YNL208W Uncharacterized protein YNL208W, Saccharomyces cerevisiae [P40159]

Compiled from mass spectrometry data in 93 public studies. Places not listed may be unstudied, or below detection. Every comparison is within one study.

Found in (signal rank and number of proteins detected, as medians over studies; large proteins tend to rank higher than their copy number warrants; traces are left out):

colonies: #260 of 2500 (1 study)
cultured cells: #570 of 2800 (77 studies, middle half 340 to 820)
meiotic cells: #830 of 2600 (1 study)
yeast bread (Triticum aestivum with Saccharomyces cerevisiae): #680 of 1400 (1 study)

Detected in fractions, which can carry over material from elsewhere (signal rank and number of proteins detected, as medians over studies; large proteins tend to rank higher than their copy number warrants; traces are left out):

cultured cells, mitochondria: #400 of 2700 (2 studies, 330 to 470)
cultured cells, soluble fraction: #600 of 2100 (3 studies, 270 to 700)

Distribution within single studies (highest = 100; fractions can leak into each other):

fractions of cultured cells: 100 kDa filter retentate 100, 50 kDa filter retentate 54, 30 kDa filter retentate 43

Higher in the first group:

tunicamycin (4 h) vs untreated — wild-type Saccharomyces cerevisiae cells grown in SCD medium — 5.1x (n=4)
tunicamycin (2 h) vs untreated — wild-type Saccharomyces cerevisiae cells grown in SCD medium — 1.6x (n=4)
rpn4 deletion vs wild type, both untreated — wild-type Saccharomyces cerevisiae cells grown in SCD medium — 1.9x (n=4)
tunicamycin (4 h) vs untreated, in rpn4 deletion cells — wild-type Saccharomyces cerevisiae cells grown in SCD medium — 2.7x (n=4)
42 °C for 60 min vs 25 °C, wild type — Saccharomyces cerevisiae cells — 3.1x (n=3)
37 °C for 60 min vs 25 °C, wild type — Saccharomyces cerevisiae cells — 2.1x (n=3)
42 °C for 60 min vs 25 °C, Hsf1-depleted Msn2/4-deleted cells — Saccharomyces cerevisiae cells — 4.7x (n=3)
37 °C for 60 min vs 25 °C, Hsf1-depleted Msn2/4-deleted cells — Saccharomyces cerevisiae cells — 2x (n=3); this study has 3 more such comparisons
PMR1 deletion vs wild type — Saccharomyces cerevisiae cells grown on synthetic minimal glucose medium for 24 h — 1.3x (n=3)
2 h glycerol at 37°C vs glucose, wild type — Saccharomyces cerevisiae BY4741 cells — 1.5x (n=4)
8 mM DTT (2 h) vs untreated — whole-cell homogenate of Saccharomyces cerevisiae (strain SSY122) cells grown in SCD medium — 3.7x (n=3)
2 ug/ml tunicamycin (3 h) vs untreated — whole-cell homogenate of Saccharomyces cerevisiae (strain SSY122) cells grown in SCD medium — 4.6x (n=3)
ethanol vs glucose as carbon source, wild type — Saccharomyces cerevisiae cells — 2.3x (n=4)

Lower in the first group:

Hsf1 depletion with Msn2/Msn4 deletion vs control strain, at 37 °C for 30 min — Saccharomyces cerevisiae anchor-away strain cells — 2.9x (n=3)
pho81 deletion vs wild type, both under phosphate starvation — Saccharomyces cerevisiae W303-derived yeast cells — 2.5x (n=3)
atg13 pho81 double deletion vs wild type, both under phosphate starvation — Saccharomyces cerevisiae W303-derived yeast cells — 2.3x (n=3)
atg13 deletion vs wild type, both under nitrogen starvation — Saccharomyces cerevisiae W303-derived yeast cells — 1.7x (n=3)
desiccated and rehydrated soluble fraction vs total lysate — clarified lysate of Saccharomyces cerevisiae BY4742 cells from log-phase culture — 1.5x (n=3)

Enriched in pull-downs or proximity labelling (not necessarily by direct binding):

Pat1-TAP pull-down vs total extract — TAP-tag purifications from Saccharomyces cerevisiae cells vs total protein extract of Saccharomyces cerevisiae cells — 5.8x (n=3)
Tpk1-TurboID pull-down vs wild type without TurboID — streptavidin pull-downs from Saccharomyces cerevisiae cells — 3.5x (n=2)
Tpk2-TurboID pull-down vs wild type without TurboID — streptavidin pull-downs from Saccharomyces cerevisiae cells — 4.5x (n=2)
DestniID-Odc1 proximity labeling vs empty-vector control — streptavidin pull-downs of desthiobiotin-labeled proteins from Saccharomyces cerevisiae cells — 22x (n=3)
Psd1-His vs untagged wild type — Psd1-His containing complexes from mitochondria of Saccharomyces cerevisiae — 6.1x (n=4)
intermembrane space APEX vs no APEX, wild type — streptavidin pull-downs of biotinylated proteins from isolated mitochondria of Saccharomyces cerevisiae — quantified only in WT IMS-APEX (n=4)

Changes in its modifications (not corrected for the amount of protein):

S2 phosphorylation (P40159): nitrogen starvation vs exponential growth, wild type — Saccharomyces cerevisiae wild-type cells grown in synthetic dextrose complete medium — 1.7x lower (n=6)
S53 phosphorylation (P40159): nitrogen starvation vs exponential growth, wild type — Saccharomyces cerevisiae wild-type cells grown in synthetic dextrose complete medium — 2.5x lower (n=6)
S53 phosphorylation (P40159): starvation vs exponential growth — Saccharomyces cerevisiae BY4741 cells — 2x higher (n=2)
S70 phosphorylation (P40159): nitrogen starvation vs exponential growth, wild type — Saccharomyces cerevisiae wild-type cells grown in synthetic dextrose complete medium — 2.3x lower (n=6)
S70 phosphorylation (P40159): starvation vs exponential growth — Saccharomyces cerevisiae BY4741 cells — 1.6x lower (n=2)